## Rattus norvegicus Icmt Protein-S-isoprenylcysteine O-methyltransferase [Q9WVM4]

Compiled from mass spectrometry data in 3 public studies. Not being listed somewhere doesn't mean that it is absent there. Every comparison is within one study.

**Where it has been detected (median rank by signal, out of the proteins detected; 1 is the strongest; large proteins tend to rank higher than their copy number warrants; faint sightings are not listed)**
  cerebellum molecular layer [rank 480 of 5100 (1 study)]
  cerebellar white matter [rank 490 of 4900 (1 study)]
  glomerulus [rank 4100 of 6200 (1 study)]
  INS-1E cells [rank 5300 of 10000 (1 study)]

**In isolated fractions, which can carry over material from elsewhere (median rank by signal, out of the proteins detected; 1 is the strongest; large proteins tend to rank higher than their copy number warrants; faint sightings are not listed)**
  INS-1E cells, membranes [rank 2600 of 9300 (1 study)]

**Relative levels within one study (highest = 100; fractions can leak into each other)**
  fractions of INS-1E cells: membranes 100, whole 27, nucleus 16

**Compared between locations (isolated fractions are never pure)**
  Rattus norvegicus INS-1E cells | membrane fraction vs total lysate | 2.8x higher (n=3)